## AP2M1 – AP-2 complex subunit mu, Macaca mulatta [A0A1D5QBS6]

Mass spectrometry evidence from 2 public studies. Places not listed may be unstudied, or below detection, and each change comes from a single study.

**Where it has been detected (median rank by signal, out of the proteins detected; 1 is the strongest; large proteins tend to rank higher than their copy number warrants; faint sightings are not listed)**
  frontal pole; rank 170 of 6000 (1 study)
  superior temporal gyrus; rank 200 of 6000 (1 study)
  supramarginal gyrus; rank 210 of 6200 (1 study)
  hippocampus; rank 240 of 5800 (1 study)
  hypothalamus; rank 260 of 6100 (1 study)
  entorhinal cortex; rank 210 of 1300 (1 study)
  primary visual cortex; rank 240 of 1200 (1 study)
  dorsolateral prefrontal cortex; rank 230 of 1100 (1 study)
  pituitary gland; rank 860 of 7200 (1 study)
  lung; rank 810 of 6200 (1 study)
  spleen; rank 880 of 6400 (1 study)
  aortic arch; rank 860 of 4800 (1 study)
  ovary; rank 850 of 4400 (1 study)
  kidney; rank 1100 of 5900 (1 study)
  liver; rank 1100 of 4900 (1 study)
  adrenal gland; rank 1400 of 7100 (1 study)
  ileocecum; rank 1300 of 5300 (1 study)
  fallopian tube; rank 1500 of 6400 (1 study)
  cecum; rank 1600 of 6500 (1 study)
  uterus; rank 1400 of 4800 (1 study)
  skin of back; rank 1600 of 5300 (1 study)
  thymus; rank 1800 of 6800 (1 study)
  duodenum; rank 1600 of 5900 (1 study)
  thyroid gland; rank 1500 of 5000 (1 study)
  stomach; rank 1800 of 6600 (1 study)
  facial skin; rank 1300 of 3400 (1 study)
  heart; rank 1300 of 3300 (1 study)
  pancreas; rank 1800 of 5300 (1 study)
  femoral vein; rank 1500 of 3300 (1 study)
  carotid artery; rank 1800 of 4500 (1 study)
  femoral artery; rank 1800 of 3500 (1 study)